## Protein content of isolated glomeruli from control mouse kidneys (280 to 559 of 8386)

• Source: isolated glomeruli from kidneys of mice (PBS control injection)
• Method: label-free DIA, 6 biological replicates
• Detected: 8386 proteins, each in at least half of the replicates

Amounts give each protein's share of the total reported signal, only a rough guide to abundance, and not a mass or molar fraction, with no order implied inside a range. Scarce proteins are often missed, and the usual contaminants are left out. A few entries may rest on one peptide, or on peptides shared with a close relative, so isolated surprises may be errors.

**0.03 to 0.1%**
• Acaa1b
• Acad10
• Acad11
• Acad8
• Acadl
• Acadvl
• Acss1
• Acta1
• Actr1b
• Actr2
• Actr3
• Ahnak
• Ak3
• Aldh7a1
• Aldh9a1
• Aldoa
• Alpl
• Amacr
• Anp32a
• Anpep
• Anxa5
• Ap2a1
• Ap2b1
• Arhgdia
• Arpc3
• Arpc4
• Arpc5
• Arpc5l
• Atox1
• Atp1b3
• Atp2a2
• Atp5mg
• Atp5pb
• Atp6v1b1
• Atp6v1b2
• Atp6v1d
• Atp6v1g1
• Auh
• Banf1
• Bcam
• C4bpa
• Ca2
• Cap1
• Capza2
• Capzb
• Cavin1
• Cavin2
• Cct2
• Cct3
• Cct6a
• Cct8
• Cdc42
• Cenpv
• Ces1d
• Ces1f
• Cisd1
• Clic1
• Clic5
• Clu
• Col4a2
• Col6a2
• Col6a3
• Coro1c
• Cox6a1
• Cpq
• Cpt1a
• Crip2
• Cryz
• Cyb5r3
• Cyp4b1
• Dab2
• Dao
• Dctn2
• Ddah1
• Ddt
• Ddx17
• Ddx5
• Des
• Dpep1
• Ech1
• Eci1
• Eef1d
• Eftud2
• Ehd1
• Elavl1
• Enpep
• Epb41l3
• Etfdh
• Fabp3
• Fbp1
• Flnb
• Flnc
• Fmo1
• Ftl1
• Fxr1
• Gatd3
• Gimap4
• Glo1
• Glyat
• Got1
• Gpd2
• Grhpr
• Gripap1
• Gsn
• Gsr
• Gstm1
• H1-2
• H1-5
• H3-5/H3-3a
• H3c2
• Hadha
• Hint1
• Hmgb1
• Hnrnpa1
• Hnrnpab
• Hnrnpc
• Hnrnpdl
• Hnrnph1
• Hnrnpl
• Hoga1
• Hsd17b8
• Hspa12a
• Hspb1
• Iars2
• Icam2
• Idh3g
• Igfbp7
• Ighm
• Isoc2a
• Itga1
• Itga6
• Itga8
• Itgb6
• Keg1
• Khsrp
• Kirrel1
• Krt19
• Lama1
• Lama5
• Lap3
• Letm1
• Lima1
• Lin7c
• Lmo7
• Lonp1
• Lrba
• Lrrc59
• Magi2
• Mecp2
• Mep1a
• Mfge8
• MGI:1918234
• Mocs3
• Mpp1
• Mprip
• Msra
• Mtarc2
• Mtatp8
• Myh4
• Myl3
• Myl9
• Mylk
• Myo1c
• Myo1d
• Myof
• Ndrg1
• Ndufa10
• Ndufa12
• Ndufa13
• Ndufa2
• Ndufa5
• Ndufa7
• Ndufa9
• Ndufb3
• Ndufb4
• Ndufb5
• Ndufb7
• Ndufb9
• Ndufs3
• Ndufs4
• Ndufs6
• Ndufs7
• Ndufs8
• Ndufv2
• Nes
• Nipsnap1
• Nphs2
• Nudt19
• Oat
• Pah
• Pakap
• Pard3b
• Park7
• Pcbd1
• Pcbp1
• Pcbp2
• Pcca
• Pccb
• Pdia4
• Pdia6
• Pdlim2
• Pdzk1ip1
• Pebp1
• Pfn1
• Pgam1
• Pgk1
• Pgrmc1
• Pipox
• Plec
• Ppa2
• Prdx2
• Prdx3
• Prdx4
• Prkcsh
• Ptbp1
• Ptms
• Rab5c
• Rac1
• Ran
• Rbmxl1
• Rdx
• Rpl11
• Rpl13a
• Rpl17
• Rpl22
• Rpl23a
• Rpl24
• Rpl30
• Rpl34
• Rpl35
• Rpl35a
• Rpl36a
• Rpl8
• Rplp2
• Rps11
• Rps12
• Rps13
• Rps15a
• Rps19
• Rps3
• Rps3a
• Rps7
• Rpsa
• Rtn4
• Sardh
• Selenbp2
• Serpine2
• Serpinh1
• Sfpq
• Sfxn1
• Slc25a3
• Slc4a4
• Snrpb/Snrpn
• Snrpd2
• Snrpd3
• Sorbs1
• Sri
• Srsf1
• Srsf7
• Suox
• Susd2
• Syncrip
• Tgm2
• Thsd7a
• Timm9
• Tkfc
• Tkt
• Tmpo
• Tns1
• Tpm2
• Tst
• Tubb5
• Umod
• Uqcr10
• Uqcrc2
• Vapa
• Vapb
• Vcp
• Vdac3
• Wdr1